LOC100803121 (Uncharacterized protein), Glycine max

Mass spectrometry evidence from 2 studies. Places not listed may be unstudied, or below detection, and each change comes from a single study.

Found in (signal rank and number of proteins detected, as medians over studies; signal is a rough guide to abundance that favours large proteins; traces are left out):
root  rank 3800 of 5500 (1 study)
leaf  rank 5000 of 7200 (1 study)

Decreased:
roots including hypocotyl of 4-day-old soybean seedlings, flooding-tolerant mutant line; flooding (2 days) vs non-flooded, in mutant line: 1.6-fold (n=3)